Proteins co-purifying with tagged human claudin 18.2 from dog MDCK-C7 kidney epithelial cells (rows 1–116 of 232)

MDCK-C7 is a high-resistance clone of the Madin-Darby canine kidney epithelial cell line, which forms tight junctions. Claudins are four-pass transmembrane proteins that build the tight-junction strands and set paracellular permeability. Cells expressing YFP- or CFP-tagged human claudin 18.2 were lysed, and the bait was captured with GFP-binding nanobodies; cells expressing cytosolic eGFP served as the background control. Proteins were identified against the dog proteome, so the human bait is seen only through peptides it shares with the dog sequence.

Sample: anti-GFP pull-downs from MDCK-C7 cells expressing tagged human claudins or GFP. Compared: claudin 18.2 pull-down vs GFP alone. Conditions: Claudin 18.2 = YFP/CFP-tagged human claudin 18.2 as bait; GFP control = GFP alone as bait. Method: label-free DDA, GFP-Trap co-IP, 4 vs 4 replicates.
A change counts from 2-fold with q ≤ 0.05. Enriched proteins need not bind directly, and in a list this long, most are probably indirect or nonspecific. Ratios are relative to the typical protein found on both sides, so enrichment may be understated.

Of 1819 proteins compared, 232 were enriched.

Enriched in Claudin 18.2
Gene name	Accession	Protein	Factor	Same direction in	q
HSD3B7	E2QS16	Hydroxy-delta-5-steroid dehydrogenase, 3 beta- and steroid delta-isomerase 7	31×	4/4	7e-08
SCCPDH	F1Q2B1	Saccharopine dehydrogenase (putative)	12×	4/4	2e-06
DERL2	J9P7F3	Derlin	8.6×	4/4	7e-06
B4GALT4	F1PX99	Beta-1,4-galactosyltransferase 4	8.3×	4/4	2e-05
ILVBL	F1Q255	IlvB acetolactate synthase like	8×	4/4	2e-06
LPGAT1	F1P6I5	Lysophosphatidylglycerol acyltransferase 1	6.5×	4/4	8e-06
TM9SF3	E2RSD0	Transmembrane 9 superfamily member	5.8×	4/4	1e-06
ABCA8	F6Y634	ATP binding cassette subfamily A member 8	5.7×	4/4	5e-06
OXA1L	F1PYA2	OXA1L, mitochondrial inner membrane protein	5.4×	4/4	1e-05
FADS3	F1PZG1	Fatty acid desaturase 3	5.4×	4/4	2e-05
SLC25A12	E2RBI2	Solute carrier family 25 member 12	5.3×	4/4	4e-06
REEP5	E2R7A9	Receptor expression-enhancing protein	5.1×	4/4	0.0005
ERGIC1	E2QTE3	Endoplasmic reticulum-golgi intermediate compartment 1	4.9×	4/4	2e-06
SLC2A1	F1PWN2	Solute carrier family 2 member 1	4.7×	4/4	1e-06
RDH14	J9NWS8	Retinol dehydrogenase 14	4.6×	4/4	2e-05
TGFBR1	J9NST9	Receptor protein serine/threonine kinase	4.6×	4/4	0.0003
PRAF2	E2R730	PRA1 family protein	4.5×	4/4	5e-06
HSD17B7	E2RNT4	Hydroxysteroid 17-beta dehydrogenase 7	4.4×	4/4	9e-06
SLC25A1	F1P808	Solute carrier family 25 member 1	4.4×	4/4	5e-06
SFXN3	F1P9J9	Sideroflexin	4.4×	4/4	1e-06
FLOT1	E2QSE3	Flotillin 1	4.4×	4/4	3e-05
ARL6IP6	E2R5V5	ADP ribosylation factor like GTPase 6 interacting protein 6	4.3×	4/4	2e-05
GPX8	J9NXG7	Glutathione peroxidase	4.2×	4/4	1e-06
NDUFA9	E2RJR2	Uncharacterized protein	4.2×	4/4	5e-06
CUX1	F1PM17	Homeobox protein cut-like	4.1×	4/4	5e-05
VPS45	F6Y241	Vacuolar protein sorting 45 homolog	4.1×	4/4	1e-05
YIPF5	E2R5Q8	Protein YIPF	4×	4/4	2e-05
ABCD3	F1P843	ATP binding cassette subfamily D member 3	4×	4/4	4e-06
TMEM120A	F1P7N5	Transmembrane protein 120A	4×	4/4	8e-06
SPINT2	F1P984	Serine peptidase inhibitor, Kunitz type 2	4×	4/4	1e-05
SLC25A13	F1PSC0	Solute carrier family 25 member 13	4×	4/4	1e-06
UPK1B	E2QUQ7	Tetraspanin	3.9×	4/4	5e-06
PLXNA2	F1PKX9	Plexin A2	3.9×	4/4	7e-06
KTN1	E2RG27	Kinectin 1	3.9×	4/4	6e-07
METTL7A	J9NTA1	Methyltransferase like 7A	3.8×	4/4	5e-06
TMTC3	E2QUG9	Transmembrane and tetratricopeptide repeat containing 3	3.8×	4/4	1e-05
SLC35E1	E2RIR4	Solute carrier family 35 member E1	3.8×	4/4	0.0002
TMX3	F1PIX5	Thioredoxin related transmembrane protein 3	3.8×	4/4	4e-06
DAAM1	E2R292	Dishevelled associated activator of morphogenesis 1	3.7×	4/4	1e-05
J9NZZ6	J9NZZ6	Uncharacterized protein	3.6×	4/4	5e-06
OSBPL5	E2RF43	Oxysterol-binding protein	3.6×	4/4	5e-05
TECR	F1PZL2	Trans-2,3-enoyl-CoA reductase	3.6×	4/4	2e-05
ITPR2	F1Q0H6	Inositol 1,4,5-trisphosphate receptor type 2	3.5×	4/4	5e-06
APOOL	F1PTF7	MICOS complex subunit	3.5×	4/4	2e-05
STOM	F1PFS1	Stomatin	3.5×	4/4	4e-06
FAF2	E2R2I4	Fas associated factor family member 2	3.5×	4/4	2e-06
TMEM165	F1PU63	Transmembrane protein 165	3.4×	4/4	1e-05
YIPF3	E2RH62	Yip1 domain family member 3	3.4×	4/4	0.0001
TMEM33	E2RMY0	Transmembrane protein 33	3.4×	4/4	2e-05
LBR	E2QV27	Lamin B receptor	3.4×	4/4	2e-05
TMCO1	E2RGT2	Calcium load-activated calcium channel	3.4×	4/4	2e-05
GOLT1B	E2QTG1	Golgi transport 1B	3.3×	4/4	0.0002
DHRS7B	F1PLI4	Dehydrogenase/reductase 7B	3.3×	4/4	9e-05
SLC25A11	E2R578	Solute carrier family 25 member 11	3.3×	4/4	6e-05
CLU	P25473	Clusterin	3.3×	4/4	3e-05
MCU	F1PD15	Mitochondrial calcium uniporter	3.3×	4/4	9e-06
TMEM70	F1PJL1	Transmembrane protein 70	3.2×	4/4	9e-05
NDUFC2	E2RLB6	NADH dehydrogenase [ubiquinone] 1 subunit C2	3.2×	4/4	3e-05
EFNB2	F1Q2Q5	Ephrin B2	3.2×	4/4	0.0002
ALG2	F6X6I6	ALG2, alpha-1,3/1,6-mannosyltransferase	3.2×	4/4	2e-05
B3GAT3	F1Q4I9	Galactosylgalactosylxylosylprotein 3-beta-glucuronosyltransferase	3.2×	4/4	3e-05
ERN1	J9JHD8	Endoplasmic reticulum to nucleus signaling 1	3.1×	4/4	9e-06
DGAT1	E2RDN4	O-acyltransferase	3.1×	4/4	0.001
SEC11A	P67811	Signal peptidase complex catalytic subunit SEC11A	3.1×	4/4	4e-06
SLC7A1	E2QU34	Cationic amino acid transporter 1	3.1×	4/4	0.0005
TMEM41B	E2R961	Transmembrane protein 41B	3×	4/4	5e-05
PTDSS1	F1PL07	Phosphatidylserine synthase 1	3×	4/4	2e-05
AUP1	F6XB90	AUP1, lipid droplet regulating VLDL assembly factor	3×	4/4	7e-06
TIMM23B	J9NUG0	Mitochondrial import inner membrane translocase subunit TIM23	3×	4/4	0.0006
IMMT	F6Y8P9	MICOS complex subunit MIC60	3×	4/4	1e-05
ABCB10	F1P7B6	ATP binding cassette subfamily B member 10	3×	4/4	7e-05
GJA1	Q6S9C0	Gap junction alpha-1 protein	3×	4/4	1e-05
ATP6AP2	E2RJH2	ATPase H+ transporting accessory protein 2	3×	4/4	0.0004
STX16	E2RR62	Uncharacterized protein	3×	4/4	0.0003
VDAC2	E2R948	Voltage dependent anion channel 2	3×	4/4	2e-05
GPAT3	E2RRI3	Glycerol-3-phosphate acyltransferase 3	3×	4/4	5e-06
MLEC	E2RD92	Malectin	2.9×	4/4	1e-05

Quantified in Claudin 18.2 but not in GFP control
Gene name	Accession	Name	Replicates detected
C15orf48	J9NSM2	Chromosome 15 open reading frame 48	4/4
TMEM45B	E2RAJ7	Transmembrane protein 45B	4/4
CLDN3	Q95KM5	Claudin-3	4/4
MUC1	F1Q3G6	Uncharacterized protein	4/4
CHPT1	F1PTY3	Choline phosphotransferase 1	4/4
COA1	J9NSM1	Cytochrome c oxidase assembly factor 1 homolog	4/4
SYNJ2BP	F1P8B1	Uncharacterized protein	4/4
TMC4	F6XXH4	Transmembrane channel-like protein	4/4
ZDHHC6	F6XXY3	Palmitoyltransferase	4/4
UBAC2	F1PNS2	UBA domain containing 2	4/4
TIMM21	E2R117	Translocase of inner mitochondrial membrane 21	4/4
RAB3D	E2RFR4	RAB3D, member RAS oncogene family	4/4
TMEM59	F6Y579	Transmembrane protein 59	4/4
GAL3ST2	F1PI99	Galactose-3-O-sulfotransferase 2	4/4
KCNK1	F1PWQ7	Potassium two pore domain channel subfamily K member 1	4/4
MRPS26	E2QW25	Mitochondrial ribosomal protein S26	4/4
TNFRSF12A	E2R8M4	TNF receptor superfamily member 12A	4/4
SURF1	F1PFN9	SURF1-like protein	4/4
SCO1	J9NS66	SCO1, cytochrome c oxidase assembly protein	4/4
COX15	E2RJ76	COX15, cytochrome c oxidase assembly homolog	4/4
TRIM23	E2RHV3	Tripartite motif containing 23	4/4
HMOX1	F1P8U7	Heme oxygenase	4/4
GNAQ	Q28294	Guanine nucleotide-binding protein G(q) subunit alpha	4/4
SLC38A10	F6X4P9	Solute carrier family 38 member 10	4/4
PTP4A1	F6Y8J4	Uncharacterized protein	4/4
PROCR	F6XR14	Uncharacterized protein	4/4
ERLIN2	E2QY23	ER lipid raft associated 2	4/4
RNF149	F1PRN3	Ring finger protein 149	4/4
EPN1	F6X6H3	Epsin 1	4/4
GOLGA7	E2R2A1	Golgin A7	4/4
LCLAT1	J9NVZ5	Lysocardiolipin acyltransferase 1	4/4
RMDN3	F1PSP9	Regulator of microtubule dynamics 3	4/4
CHST14	J9P9Z8	Carbohydrate sulfotransferase	4/4
PCYOX1	E2R1N7	Prenylcysteine oxidase 1	4/4
ATP6V0A1	F1PVS8	V-type proton ATPase subunit a	4/4
B4GALT5	F1PYR8	Beta-1,4-galactosyltransferase 5	4/4
MRPL17	E2QYN8	Mitochondrial ribosomal protein L17	4/4
SLC5A6	E2R9T1	Solute carrier family 5 member 6	4/4
METTL17	F1PNZ8	Uncharacterized protein	4/4

Many of the proteins enriched with claudin 18.2 are multi-pass membrane proteins of the ER, Golgi and mitochondria, such as DERL2, TM9SF3, ERGIC1 and the SLC25 carriers SLC25A1 and SLC25A12. Some of these may reflect co-purification of membranes with an overexpressed transmembrane bait rather than direct binding. Claudin-3 and mucin-1 were detected only with the bait.